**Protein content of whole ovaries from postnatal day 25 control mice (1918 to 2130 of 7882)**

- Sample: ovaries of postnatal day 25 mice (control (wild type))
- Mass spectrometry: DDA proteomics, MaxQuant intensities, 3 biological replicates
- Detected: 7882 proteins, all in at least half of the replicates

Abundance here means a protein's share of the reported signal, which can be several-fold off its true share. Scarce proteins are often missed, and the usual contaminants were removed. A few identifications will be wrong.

1918. Lbr, Delta(14)-sterol reductase LBR [Q3U9G9]	96 ppm
1919. Nqo2, Ribosyldihydronicotinamide dehydrogenase [quinone] [Q9JI75]	96 ppm
1920. Brd4, Bromodomain-containing protein 4 [Q9ESU6]	96 ppm
1921. Casc3, Protein CASC3 [Q8K3W3]	96 ppm
1922. Eny2, Transcription and mRNA export factor ENY2 [Q9JIX0]	96 ppm
1923. Papss2, Bifunctional 3'-phosphoadenosine 5'-phosphosulfate synthase 2 [O88428]	96 ppm
1924. Pofut2, GDP-fucose protein O-fucosyltransferase 2 [Q8VHI3]	96 ppm
1925. Arpin, Arpin [Q9D0A3]	95 ppm
1926. Gabpa, GA-binding protein alpha chain [Q00422]	95 ppm
1927. Arap1, Arf-GAP with Rho-GAP domain, ANK repeat and PH domain-containing protein 1 [Q4LDD4]	95 ppm
1928. Hmbox1, Homeobox-containing protein 1 [Q8BJA3]	95 ppm
1929. Nup155, Nuclear pore complex protein Nup155 [Q99P88]	95 ppm
1930. Dcakd, Dephospho-CoA kinase domain-containing protein [Q8BHC4]	95 ppm
1931. Coro1a, Coronin-1A [O89053]	95 ppm
1932. Pex19, Peroxisomal biogenesis factor 19 [Q8VCI5]	95 ppm
1933. Arpc5l, Actin-related protein 2/3 complex subunit 5-like protein [Q9D898]	95 ppm
1934. Chmp4b, Charged multivesicular body protein 4b [Q9D8B3]	95 ppm
1935. Gfus, GDP-L-fucose synthase [P23591]	95 ppm
1936. Kctd12, BTB/POZ domain-containing protein KCTD12 [Q6WVG3]	94 ppm
1937. Ufc1, Ubiquitin-fold modifier-conjugating enzyme 1 [Q9CR09]	94 ppm
1938. Wapl, Wings apart-like protein homolog [Q65Z40]	94 ppm
1939. Camk2d, Calcium/calmodulin-dependent protein kinase type II subunit delta [Q6PHZ2]	94 ppm
1940. Smarce1, SWI/SNF-related matrix-associated actin-dependent regulator of chromatin subfamily E member 1 [O54941]	94 ppm
1941. Gnpda2, Glucosamine-6-phosphate deaminase 2 [Q9CRC9]	94 ppm
1942. Tab1, TGF-beta-activated kinase 1 and MAP3K7-binding protein 1 [Q8CF89]	94 ppm
1943. Osbp, Oxysterol-binding protein 1 [Q3B7Z2]	94 ppm
1944. Gcn1, Stalled ribosome sensor GCN1 [E9PVA8]	94 ppm
1945. Appl1, DCC-interacting protein 13-alpha [Q8K3H0]	94 ppm
1946. Myo1c, Unconventional myosin-Ic [Q9WTI7]	94 ppm
1947. Ncln, BOS complex subunit NCLN [Q8VCM8]	94 ppm
1948. Ranbp9, Ran-binding protein 9 [P69566]	94 ppm
1949. Abcb9, ABC-type oligopeptide transporter ABCB9 [Q9JJ59]	94 ppm
1950. Adam10, Disintegrin and metalloproteinase domain-containing protein 10 [O35598]	94 ppm
1951. Lamtor5, Ragulator complex protein LAMTOR5 [Q9D1L9]	94 ppm
1952. Galk2, N-acetylgalactosamine kinase [Q68FH4]	94 ppm
1953. Ndufa12, NADH dehydrogenase [ubiquinone] 1 alpha subcomplex subunit 12 [Q7TMF3]	94 ppm
1954. Ctnnal1, Alpha-catulin [O88327]	94 ppm
1955. Tgfb1i1, Transforming growth factor beta-1-induced transcript 1 protein [Q62219]	94 ppm
1956. Eif4e3, Eukaryotic translation initiation factor 4E type 3 [Q9DBB5]	93 ppm
1957. Larp1, La-related protein 1 [Q6ZQ58]	93 ppm
1958. Uap1l1, UDP-N-acetylhexosamine pyrophosphorylase-like protein 1 [Q3TW96]	93 ppm
1959. Pik3ap1, Phosphoinositide 3-kinase adapter protein 1 [Q9EQ32]	93 ppm
1960. Znf219, Zinc finger protein 219 [Q6IQX8]	93 ppm
1961. Rnf213, E3 ubiquitin-protein ligase RNF213 [E9Q555]	93 ppm
1962. Prrc2c, Protein PRRC2C [Q3TLH4]	93 ppm
1963. Comt, Catechol O-methyltransferase [O88587]	93 ppm
1964. Polr2d, DNA-directed RNA polymerase II subunit RPB4 [Q9D7M8]	93 ppm
1965. Nfia, Nuclear factor 1 A-type [Q02780]	93 ppm
1966. Ppt1, Palmitoyl-protein thioesterase 1 [O88531]	93 ppm
1967. Ralb, Ras-related protein Ral-B [Q9JIW9]	93 ppm
1968. Dhx36, ATP-dependent DNA/RNA helicase DHX36 [Q8VHK9]	93 ppm
1969. Tnc, Tenascin [Q80YX1]	93 ppm
1970. Csrp2, Cysteine and glycine-rich protein 2 [P97314]	93 ppm
1971. Sec62, Translocation protein SEC62 [Q8BU14]	93 ppm
1972. Tmem14c, Transmembrane protein 14C [Q9CQN6]	93 ppm
1973. Rbm22, Pre-mRNA-splicing factor RBM22 [Q8BHS3]	93 ppm
1974. Chchd4, Mitochondrial intermembrane space import and assembly protein 40 [Q8VEA4]	93 ppm
1975. Cyb5b, Cytochrome b5 type B [Q9CQX2]	92 ppm
1976. Son, Protein SON [Q9QX47]	92 ppm
1977. Mtx1, Metaxin-1 [P47802]	92 ppm
1978. Ecpas, Proteasome adapter and scaffold protein ECM29 [Q6PDI5]	92 ppm
1979. Pdxdc1, Pyridoxal-dependent decarboxylase domain-containing protein 1 [Q99K01]	92 ppm
1980. Col12a1, Collagen alpha-1(XII) chain [Q60847]	92 ppm
1981. Mbnl3, Muscleblind-like protein 3 [Q8R003]	92 ppm
1982. Dppa5a, Developmental pluripotency-associated protein 5A [Q9CQS7]	92 ppm
1983. Letm1, Mitochondrial proton/calcium exchanger protein [Q9Z2I0]	92 ppm
1984. Lama1, Laminin subunit alpha-1 [P19137]	92 ppm
1985. Strn4, Striatin-4 [P58404]	92 ppm
1986. Ctsf, Cathepsin F [Q9R013]	92 ppm
1987. Nrdc, Nardilysin [Q8BHG1]	92 ppm
1988. Tfrc, Transferrin receptor protein 1 [Q62351]	92 ppm
1989. Apoc1, Apolipoprotein C-I [P34928]	92 ppm
1990. Tbc1d15, TBC1 domain family member 15 [Q9CXF4]	91 ppm
1991. Ggt5, Glutathione hydrolase 5 proenzyme [Q9Z2A9]	91 ppm
1992. Polr2i, DNA-directed RNA polymerase II subunit RPB9 [P60898]	91 ppm
1993. Scamp1, Secretory carrier-associated membrane protein 1 [Q8K021]	91 ppm
1994. Chmp1b2, Charged multivesicular body protein 1B2 [Q9CQD4]	91 ppm
1995. Bag2, BAG family molecular chaperone regulator 2 [Q91YN9]	91 ppm
1996. Rbm4b, RNA-binding protein 4B [Q8VE92]	91 ppm
1997. Ist1, IST1 homolog [Q9CX00]	91 ppm
1998. Sorbs2, Sorbin and SH3 domain-containing protein 2 [Q3UTJ2]	91 ppm
1999. Prpf4, U4/U6 small nuclear ribonucleoprotein Prp4 [Q9DAW6]	91 ppm
2000. Tbcc, Tubulin-specific chaperone C [Q8VCN9]	91 ppm
2001. Xpnpep1, Xaa-Pro aminopeptidase 1 [Q6P1B1]	91 ppm
2002. Lrrc40, Leucine-rich repeat-containing protein 40 [Q9CRC8]	91 ppm
2003. Pnpla6, Patatin-like phospholipase domain-containing protein 6 [Q3TRM4]	91 ppm
2004. Apool, MICOS complex subunit Mic27 [Q78IK4]	91 ppm
2005. Dctn1, Dynactin subunit 1 [O08788]	91 ppm
2006. Hspa14, Heat shock 70 kDa protein 14 [Q99M31]	91 ppm
2007. Arid2, AT-rich interactive domain-containing protein 2 [E9Q7E2]	91 ppm
2008. Ube2q1, Ubiquitin-conjugating enzyme E2 Q1 [Q7TSS2]	91 ppm
2009. Arl6ip4, ADP-ribosylation factor-like protein 6-interacting protein 4 [Q9JM93]	90 ppm
2010. Klc2, Kinesin light chain 2 [O88448]	90 ppm
2011. Sephs1, Selenide, water dikinase 1 [Q8BH69]	90 ppm
2012. Atp2b1, Plasma membrane calcium-transporting ATPase 1 [G5E829]	90 ppm
2013. Uck1, Uridine-cytidine kinase 1 [P52623]	90 ppm
2014. Preb, Guanine nucleotide-exchange factor SEC12 [Q9WUQ2]	90 ppm
2015. Tmem65, Transmembrane protein 65 [Q4VAE3]	90 ppm
2016. Rnf114, E3 ubiquitin-protein ligase RNF114 [Q9ET26]	90 ppm
2017. Lama4, Laminin subunit alpha-4 [P97927]	90 ppm
2018. Eif5b, Eukaryotic translation initiation factor 5B [Q05D44]	90 ppm
2019. Memo1, Protein MEMO1 [Q91VH6]	90 ppm
2020. Rnaseh2a, Ribonuclease H2 subunit A [Q9CWY8]	90 ppm
2021. Lsm14b, Protein LSM14 homolog B [Q8CGC4]	90 ppm
2022. Lgmn, Legumain [O89017]	90 ppm
2023. Pam16, Mitochondrial import inner membrane translocase subunit TIM16 [Q9CQV1]	90 ppm
2024. Kdm1a, Lysine-specific histone demethylase 1A [Q6ZQ88]	90 ppm
2025. Lsm5, U6 snRNA-associated Sm-like protein LSm5 [P62322]	90 ppm
2026. Eefsec, Selenocysteine-specific elongation factor [Q9JHW4]	90 ppm
2027. Rcc1, Regulator of chromosome condensation [Q8VE37]	89 ppm
2028. Nhlrc2, NHL repeat-containing protein 2 [Q8BZW8]	89 ppm
2029. Col15a1, Collagen alpha-1(XV) chain [O35206]	89 ppm
2030. Micos13, MICOS complex subunit MIC13 [Q8R404]	89 ppm
2031. Tbl1x, F-box-like/WD repeat-containing protein TBL1X [Q9QXE7]	89 ppm
2032. Krt7, Keratin, type II cytoskeletal 7 [Q9DCV7]	89 ppm
2033. Aif1l, Allograft inflammatory factor 1-like [Q9EQX4]	89 ppm
2034. Mpdu1, Mannose-P-dolichol utilization defect 1 protein [Q9R0Q9]	89 ppm
2035. Plrg1, Pleiotropic regulator 1 [Q922V4]	89 ppm
2036. Tnpo3, Transportin-3 [Q6P2B1]	89 ppm
2037. Chordc1, Cysteine and histidine-rich domain-containing protein 1 [Q9D1P4]	89 ppm
2038. Fech, Ferrochelatase, mitochondrial [P22315]	89 ppm
2039. Wdr43, WD repeat-containing protein 43 [Q6ZQL4]	88 ppm
2040. Unc119b, Protein unc-119 homolog B [Q8C4B4]	88 ppm
2041. Wdr18, WD repeat-containing protein 18 [Q4VBE8]	88 ppm
2042. Nras, GTPase NRas [P08556]	88 ppm
2043. Fam3c, Protein FAM3C [Q91VU0]	88 ppm
2044. Get4, Golgi to ER traffic protein 4 homolog [Q9D1H7]	88 ppm
2045. Akr1c18, Aldo-keto reductase family 1 member C18 [Q8K023]	88 ppm
2046. Tanc2, Protein TANC2 [A2A690]	88 ppm
2047. Ptgr2, Prostaglandin reductase 2 [Q8VDQ1]	88 ppm
2048. Erc1, ELKS/Rab6-interacting/CAST family member 1 [Q99MI1]	88 ppm
2049. Arid1a, AT-rich interactive domain-containing protein 1A [A2BH40]	88 ppm
2050. Bin1, Myc box-dependent-interacting protein 1 [O08539]	88 ppm
2051. Huwe1, E3 ubiquitin-protein ligase HUWE1 [Q7TMY8]	88 ppm
2052. Septin8, Septin-8 [Q8CHH9]	88 ppm
2053. G3bp2, Ras GTPase-activating protein-binding protein 2 [P97379]	88 ppm
2054. Coq7, NADPH-dependent 3-demethoxyubiquinone 3-hydroxylase, mitochondrial [P97478]	88 ppm
2055. Erap1, Endoplasmic reticulum aminopeptidase 1 [Q9EQH2]	88 ppm
2056. Lars1, Leucine--tRNA ligase, cytoplasmic [Q8BMJ2]	88 ppm
2057. Sap30bp, SAP30-binding protein [Q02614]	88 ppm
2058. Gmds, GDP-mannose 4,6 dehydratase [Q8K0C9]	88 ppm
2059. Gtf2f2, General transcription factor IIF subunit 2 [Q8R0A0]	88 ppm
2060. Rpl36a, Large ribosomal subunit protein eL42 [P83882]	87 ppm
2061. Grn, Progranulin [P28798]	87 ppm
2062. Htatsf1, 17S U2 SnRNP complex component HTATSF1 [Q8BGC0]	87 ppm
2063. Smchd1, Structural maintenance of chromosomes flexible hinge domain-containing protein 1 [Q6P5D8]	87 ppm
2064. Tmem11, Transmembrane protein 11, mitochondrial [Q8BK08]	87 ppm
2065. Prune2, Protein prune homolog 2 [Q52KR3]	87 ppm
2066. Dpm1, Dolichol-phosphate mannosyltransferase subunit 1 [O70152]	87 ppm
2067. Rps6ka3, Ribosomal protein S6 kinase alpha-3 [P18654]	87 ppm
2068. Bag1, BAG family molecular chaperone regulator 1 [Q60739]	87 ppm
2069. Ppp6r3, Serine/threonine-protein phosphatase 6 regulatory subunit 3 [Q922D4]	87 ppm
2070. Iws1, Protein IWS1 homolog [Q8C1D8]	87 ppm
2071. Zmpste24, CAAX prenyl protease 1 homolog [Q80W54]	87 ppm
2072. Pus7, Pseudouridylate synthase 7 homolog [Q91VU7]	87 ppm
2073. Slmap, Sarcolemmal membrane-associated protein [Q3URD3]	87 ppm
2074. Ier3ip1, Immediate early response 3-interacting protein 1 [Q9CR20]	86 ppm
2075. Arxes1, Adipocyte-related X-chromosome expressed sequence 1 [C0HK79]	86 ppm
2076. Adprs, ADP-ribosylhydrolase ARH3 [Q8CG72]	86 ppm
2077. Mrpl37, Large ribosomal subunit protein mL37 [Q921S7]	86 ppm
2078. Polr2h, DNA-directed RNA polymerases I, II, and III subunit RPABC3 [Q923G2]	86 ppm
2079. Smc2, Structural maintenance of chromosomes protein 2 [Q8CG48]	86 ppm
2080. Serpinf2, Alpha-2-antiplasmin [Q61247]	86 ppm
2081. Pds5b, Sister chromatid cohesion protein PDS5 homolog B [Q4VA53]	86 ppm
2082. Ubqln2, Ubiquilin-2 [Q9QZM0]	86 ppm
2083. Nup58, Nucleoporin p58/p45 [Q8R332]	86 ppm
2084. Pgam5, Serine/threonine-protein phosphatase PGAM5, mitochondrial [Q8BX10]	86 ppm
2085. Cab39, Calcium-binding protein 39 [Q06138]	86 ppm
2086. Fnta, Protein farnesyltransferase/geranylgeranyltransferase type-1 subunit alpha [Q61239]	86 ppm
2087. Itgb3, Integrin beta-3 [O54890]	86 ppm
2088. Gatad2b, Transcriptional repressor p66-beta [Q8VHR5]	86 ppm
2089. Mvp, Major vault protein [Q9EQK5]	86 ppm
2090. Rida, 2-iminobutanoate/2-iminopropanoate deaminase [P52760]	86 ppm
2091. Ndufa11, NADH dehydrogenase [ubiquinone] 1 alpha subcomplex subunit 11 [Q9D8B4]	86 ppm
2092. Ehd1, EH domain-containing protein 1 [Q9WVK4]	86 ppm
2093. Igf2bp2, Insulin-like growth factor 2 mRNA-binding protein 2 [Q5SF07]	86 ppm
2094. Lamtor4, Ragulator complex protein LAMTOR4 [Q8CF66]	86 ppm
2095. Tomm34, Mitochondrial import receptor subunit TOM34 [Q9CYG7]	85 ppm
2096. Ap1m1, AP-1 complex subunit mu-1 [P35585]	85 ppm
2097. Mtco1, Cytochrome c oxidase subunit 1 [P00397]	85 ppm
2098. Lyplal1, Lysophospholipase-like protein 1 [Q3UFF7]	85 ppm
2099. Ap1g1, AP-1 complex subunit gamma-1 [P22892]	85 ppm
2100. Dnmt3a, DNA (cytosine-5)-methyltransferase 3A [O88508]	85 ppm
2101. Pdlim5, PDZ and LIM domain protein 5 [Q8CI51]	85 ppm
2102. Nipsnap3b, Protein NipSnap homolog 3B [Q9CQE1]	85 ppm
2103. Lypla2, Acyl-protein thioesterase 2 [Q9WTL7]	85 ppm
2104. Mbip, MAP3K12-binding inhibitory protein 1 [Q99LQ1]	85 ppm
2105. Dnmt1, DNA (cytosine-5)-methyltransferase 1 [P13864]	85 ppm
2106. Chmp2a, Charged multivesicular body protein 2a [Q9DB34]	85 ppm
2107. Plin1, Perilipin-1 [Q8CGN5]	85 ppm
2108. Alg8, Dolichyl pyrophosphate Glc1Man9GlcNAc2 alpha-1,3-glucosyltransferase [Q6P8H8]	85 ppm
2109. Coq8a, Atypical kinase COQ8A, mitochondrial [Q60936]	85 ppm
2110. Gga2, ADP-ribosylation factor-binding protein GGA2 [Q6P5E6]	85 ppm
2111. Rap1gds1, Rap1 GTPase-GDP dissociation stimulator 1 [E9Q912]	85 ppm
2112. Snx9, Sorting nexin-9 [Q91VH2]	84 ppm
2113. Nup133, Nuclear pore complex protein Nup133 [Q8R0G9]	84 ppm
2114. Nudt14, Uridine diphosphate glucose pyrophosphatase NUDT14 [Q9D142]	84 ppm
2115. Ykt6, Synaptobrevin homolog YKT6 [Q9CQW1]	84 ppm
2116. Mccc1, Methylcrotonoyl-CoA carboxylase subunit alpha, mitochondrial [Q99MR8]	84 ppm
2117. Papola, Poly(A) polymerase alpha [Q61183]	84 ppm
2118. Smpd4, Sphingomyelin phosphodiesterase 4 [Q6ZPR5]	84 ppm
2119. Tmx4, Thioredoxin-related transmembrane protein 4 [Q8C0L0]	84 ppm
2120. Col3a1, Collagen alpha-1(III) chain [P08121]	84 ppm
2121. Nop53, Ribosome biogenesis protein NOP53 [Q8BK35]	84 ppm
2122. Emc6, ER membrane protein complex subunit 6 [Q9CQW0]	84 ppm
2123. Ppm1a, Protein phosphatase 1A [P49443]	84 ppm
2124. Grb2, Growth factor receptor-bound protein 2 [Q60631]	84 ppm
2125. Reep3, Receptor expression-enhancing protein 3 [Q99KK1]	84 ppm
2126. Dhodh, Dihydroorotate dehydrogenase (quinone), mitochondrial [O35435]	84 ppm
2127. Clpx, ATP-dependent clpX-like chaperone, mitochondrial [Q9JHS4]	84 ppm
2128. Heph, Hephaestin [Q9Z0Z4]	84 ppm
2129. Phyh, Phytanoyl-CoA dioxygenase, peroxisomal [O35386]	84 ppm
2130. Tmed5, Transmembrane emp24 domain-containing protein 5 [Q9CXE7]	84 ppm